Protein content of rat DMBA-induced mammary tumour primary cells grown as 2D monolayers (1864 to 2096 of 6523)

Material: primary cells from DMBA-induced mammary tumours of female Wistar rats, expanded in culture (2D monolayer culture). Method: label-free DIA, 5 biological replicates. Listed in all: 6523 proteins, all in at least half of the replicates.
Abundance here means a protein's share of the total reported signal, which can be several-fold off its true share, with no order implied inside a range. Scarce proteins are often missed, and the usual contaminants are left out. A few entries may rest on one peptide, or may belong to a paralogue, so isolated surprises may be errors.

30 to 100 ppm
Alanyl-tRNA editing protein Aarsd1 (Aarsd1); Abl interactor 1 (Abi1); 3-ketoacyl-CoA thiolase, mitochondrial (Acaa2); Complex I assembly factor ACAD9, mitochondrial (Acad9); Short-chain specific acyl-CoA dehydrogenase, mitochondrial (Acads); Long-chain-fatty-acid--CoA ligase 1 (Acsl1); Actin related protein 1B (Actr1b); Aldehyde dehydrogenase family 16 member A1 (Aldh16a1); Angiopoietin-like 2 (Angptl2); AP-1 complex subunit mu-1 (Ap1m1); Adipocyte plasma membrane-associated protein (Apmap).
MICOS complex subunit (Apoo); Rho GTPase activating protein 10 (Arhgap10); Rho guanine nucleotide exchange factor 10 like (Arhgef10l); RBR-type E3 ubiquitin transferase (Arih1); Beta-arrestin-1 (Arrb1); ATP synthase subunit ATP5MPL, mitochondrial (Atp5mpl); V-type proton ATPase subunit C 1 (Atp6v1c1); BAG cochaperone 2 (Bag2); Biglycan (Bgn); Baculoviral IAP repeat-containing 6 (Birc6); BolA family member 1 (Bola1).
Golgi-resident adenosine 3',5'-bisphosphate 3'-phosphatase (Bpnt2); Bone marrow stromal antigen 2 (Bst2); eIF5-mimic protein 1 (Bzw2); CAD protein (Cad); Calpain-1 catalytic subunit (Capn1); Histone-arginine methyltransferase CARM1 (Carm1); CDK5 regulatory subunit-associated protein 3 (Cdk5rap3); Cerebellar degeneration-related protein 2-like (Cdr2l); CCAAT/enhancer-binding protein beta (Cebpb); DNA helicase (Chd4); Charged multivesicular body protein 2A (Chmp2a).
Cytoskeleton associated protein 5 (Ckap5); Cytochrome c oxidase assembly factor 3 (Coa3); COMM domain containing 10 (Commd10); Catechol-O-methyltransferase domain containing 1 (Comtd1); COP9 signalosome complex subunit 6 (Cops6); Cytochrome c oxidase subunit 7A2, mitochondrial (Cox7a2); Casein kinase I isoform delta (Csnk1d); Casein kinase 2 alpha 2 (Csnk2a2); Cystathionine gamma-lyase (Cth); Dipeptidyl peptidase 1 (Ctsc); Pro-cathepsin H (Ctsh).
CTTNBP2 N-terminal like (Cttnbp2nl); Cullin 4A (Cul4a); Lanosterol 14-alpha demethylase (Cyp51a1); Dynactin 3-like 1 (Dctn3l1); 2,4-dienoyl-CoA reductase [(3E)-enoyl-CoA-producing], mitochondrial (Decr1); Sphingolipid delta(4)-desaturase DES1 (Degs1); Derlin (Derl1); DnaJ homolog subfamily C member 10 (Dnajc10); Dynamin-2 (Dnm2/Dnm3); DNA (cytosine-5)-methyltransferase 1 (Dnmt1); Dr1-associated corepressor (Drap1).
Enoyl-CoA delta isomerase 2 (Eci2); Enhancer of mRNA-decapping protein 4 (Edc4); Glutamyl aminopeptidase (Enpep); 60S ribosomal protein L13a (ENSRNOG00000065146); Heterogeneous nuclear ribonucleoprotein Q acidic domain-containing protein (ENSRNOG00000069443); Endoplasmic reticulum-Golgi intermediate compartment protein (Ergic2); Erlin-2 (Erlin2); Fumarylacetoacetase (Fah); Family with sequence similarity 114, member A2 (Fam114a2); Protein FAM98B (Fam98b); Four and a half LIM domains 3 (Fhl3).
Fat storage-inducing transmembrane protein 2 (Fitm2); peptidylprolyl isomerase (Fkbp11); Filamin B (Flnb); FMR1 autosomal homolog 2 (Fxr2); UDP-glucose 4-epimerase (Gale); GTPase activating protein and VPS9 domains 1 (Gapvd1); Glutaryl-CoA dehydrogenase (Gcdh); FAD-linked sulfhydryl oxidase ALR (Gfer); Elongation factor G, mitochondrial (Gfm1); Vitamin K-dependent gamma-carboxylase (Ggcx); N-acetyllactosaminide alpha-1,3-galactosyltransferase (Ggta1).
GDP-mannose 4,6-dehydratase (Gmds); Guanine nucleotide-binding protein G(i) subunit alpha-1 (Gnai1); Guanine nucleotide-binding protein-like 1 (Gnl1); Golgin subfamily A member 4 (Golga4); Golgi reassembly-stacking protein 1 (Gorasp1); Golgi SNAP receptor complex member 1 (Gosr1); Growth factor receptor-bound protein 2 (Grb2); G protein-coupled receptor kinase 5 (Grk5); Glutathione S-transferase Mu 1 (Gstm1); Glutathione S-transferase Mu 4 (Gstm4); Glutathione S-transferase theta-2 (Gstt2).
Glycogen [starch] synthase, muscle (Gys1); Porphobilinogen deaminase (Hmbs); Heterochromatin protein 1-binding protein 3 (Hp1bp3); Isoamyl acetate-hydrolyzing esterase 1 homolog (Iah1); Interferon-induced protein with tetratricopeptide repeats 1 (Ifit1); 2-hydroxyacyl-CoA lyase 2 (Ilvbl); Iron-sulfur cluster assembly enzyme (Iscu); Transcription factor JunD (Jund); ER lumen protein-retaining receptor 1 (Kdelr1); Similar to RIKEN cDNA 2510039O18 (Kiaa2013); Importin subunit alpha (Kpna2).
Protein lin-7 homolog C (Lin7c); Lipase maturation factor 2 (Lmf2); Lysophosphatidylcholine acyltransferase 1 (Lpcat1); Lysophosphatidylcholine acyltransferase 2 (Lpcat2); Lysophospholipid acyltransferase 5 (Lpcat3); Mitotic arrest deficient 2 like 1 (Mad2l1); Amine oxidase [flavin-containing] A (Maoa); Microtubule-associated protein 1B (Map1b); Mannan-binding lectin serine protease 1 (Masp1); Methyl-CpG binding domain protein 3 (Mbd3); DNA replication licensing factor MCM4 (Mcm4).
DNA replication licensing factor MCM7 (Mcm7); Methionine aminopeptidase (Metap1); Major facilitator superfamily domain containing 10 (Mfsd10); MIA SH3 domain ER export factor 3 (Mia3); Protein AF1q (Mllt11); Methylsterol monooxygenase 1 (Msmo1); NSF attachment protein gamma (Napg); Nuclear cap-binding protein subunit 1 (Ncbp1); Neurochondrin (Ncdn); NADH dehydrogenase [ubiquinone] 1 beta subcomplex subunit 11, mitochondrial (Ndufb11); NADH dehydrogenase [ubiquinone] 1 subunit C2 (Ndufc2).
NADH dehydrogenase [ubiquinone] iron-sulfur protein 3, mitochondrial (Ndufs3); NADH dehydrogenase [ubiquinone] iron-sulfur protein 7, mitochondrial (Ndufs7); Adaptin ear-binding coat-associated protein 2 (Necap2); Nischarin (Nisch); Nardilysin (Nrdc); Cytosolic Fe-S cluster assembly factor NUBP1 (Nubp1); NudC domain-containing protein 1 (Nudcd1); Diphosphoinositol polyphosphate phosphohydrolase 2 (Nudt4); ADP-ribose pyrophosphatase, mitochondrial (Nudt9); Nucleoporin 205 (Nup205); Nuclear pore complex protein Nup98-Nup96 (Nup98).
UDP-N-acetylglucosamine--peptide N-acetylglucosaminyltransferase 110 kDa subunit (Ogt); Optineurin (Optn); ubiquitinyl hydrolase 1 (Otulin); Oxidoreductase NAD-binding domain containing 1 (Oxnad1); Serine/threonine-protein kinase OSR1 (Oxsr1); Endoplasmic reticulum protein SC65 (P3h4); Polyadenylate-binding protein (Pabpc4); Protein kinase C and casein kinase substrate in neurons 2 protein (Pacsin2); Propionyl-CoA carboxylase alpha chain, mitochondrial (Pcca); Procollagen C-endopeptidase enhancer 1 (Pcolce); Peflin (Pef1).
ATP-dependent 6-phosphofructokinase, platelet type (Pfkp); Phosphatidylinositol-binding clathrin assembly protein (Picalm); GPI-anchor transamidase (Pigk); Phosphatidylinositol 5-phosphate 4-kinase type-2 alpha (Pip4k2a); Phosphatidylinositol 5-phosphate 4-kinase type-2 gamma (Pip4k2c); Plasminogen receptor (KT) (Plgrkt); Peptidase M20 domain containing 1 (Pm20d1); GDP-fucose protein O-fucosyltransferase 1 (Pofut1); Protein O-glucosyltransferase 1 (Poglut1); DNA-directed RNA polymerases I, II, and III subunit RPABC1 (Polr2e); Serine/threonine-protein phosphatase 2A 56 kDa regulatory subunit beta isoform (Ppp2r5b).
Serine/threonine-protein phosphatase 2A 56 kDa regulatory subunit (Ppp2r5d); Serine/threonine-protein phosphatase 4 catalytic subunit (Ppp4c); Serine/threonine-protein phosphatase 5 (Ppp5c); 5'-AMP-activated protein kinase catalytic subunit alpha-1 (Prkaa1); 5'-AMP-activated protein kinase subunit gamma-1 (Prkag1); Interferon-inducible double-stranded RNA-dependent protein kinase activator A (Prkra); Major prion protein (Prnp); Pre-mRNA-splicing factor 38B (Prpf38b); Pre-mRNA processing factor 40 homolog A (Prpf40a); Phosphoribosyl pyrophosphate synthase-associated protein 1 (Prpsap1); Phosphoribosyl pyrophosphate synthase-associated protein 2 (Prpsap2).
Paraspeckle component 1 (Pspc1); Polypyrimidine tract-binding protein 2 (Ptbp2); Prostaglandin reductase 2 (Ptgr2); Tyrosine-protein phosphatase non-receptor type 11 (Ptpn11); aminoacyl-tRNA hydrolase (Ptrh2); Transcriptional activator protein Pur-alpha (Pura); KH domain-containing RNA-binding protein QKI (Qki); Sulfhydryl oxidase (Qsox2); DNA repair protein RAD50 (Rad50); RAN binding protein 10 (Ranbp10); Serine hydrolase RBBP9 (Rbbp9).
RNA-binding protein 8A (Rbm8a); Fam134c protein (Retreg3); RIKEN cDNA 8030462N17 gene (RGD1308601); Nucleosome assembly protein 1 like 6 (RGD1560617); Ras homolog family member G (Rhog); Replication protein A subunit (Rpa1); Ras-related GTP-binding protein (Rragc); RAS related 2 (Rras2); RWD domain-containing protein 4 (Rwdd4); Secretory carrier-associated membrane protein (Scamp2); Synthesis of cytochrome C oxidase 1 (Sco1).
SEC24 homolog A, COPII coat complex component (Sec24a); Selenoprotein I (Selenoi); Plasminogen activator inhibitor 1 (Serpine1); Splicing factor 3b, subunit 1 (Sf3b1); SLAIN motif family, member 2 (Slain2); Neutral amino acid transporter B(0) (Slc1a5); Zinc transporter 7 (Slc30a7); Solute carrier family 66 member 3 (Slc66a3); Schlafen family member 13 (Slfn13); Schlafen family member 5 (Slfn5); Small ArfGAP2 (Smap2).
Proto-oncogene tyrosine-protein kinase Src (Src); SRSF protein kinase 1 (Srpk1); Serine/threonine-protein kinase 3 (Stk3); STE20/SPS1-related proline-alanine-rich protein kinase (Stk39); Syntaxin 16 (Stx16); Syntaxin-4 (Stx4); Succinate--CoA ligase (Suclg2); Surfeit 6 (Surf6); Switching B-cell complex subunit SWAP70 (Swap70); Synapse associated protein 1 (Syap1); Transducin (beta)-like 2 (Tbl2).
T-complex 11 like 1 (Tcp11l1); Transmembrane 9 superfamily member 1 (Tm9sf1); Transmembrane protein 106B (Tmem106b); Transmembrane protein 230 (Tmem230); Cell cycle control protein 50A (Tmem30a); Sigma intracellular receptor 2 (Tmem97); DNA topoisomerase 1 (Top1); Trafficking protein particle complex subunit 6B (Trappc6b); tRNA (guanine(26)-N(2))-dimethyltransferase (Trmt1); Translocator protein (Tspo); Tubulin beta chain (Tubb1).
NEDD8-activating enzyme E1 catalytic subunit (Uba3); E1 ubiquitin-activating enzyme (Uba6); Ubiquitin family domain containing 1 (Ubfd1); Vesicle transport protein USE1 (Use1); Ubiquitin carboxyl-terminal hydrolase 47 (Usp47); Vacuole membrane protein 1 (Vmp1); VPS35 endosomal protein-sorting factor-like (Vps35l); Vacuolar protein sorting-associated protein 45 (Vps45); Vesicle transport through interaction with t-SNAREs homolog 1B (Vti1b); WASH complex subunit 2 (Washc2); WD repeat domain 11 (Wdr11).
Exportin 5 (Xpo5); Zinc finger CCCH domain-containing protein 18 (Zc3h18).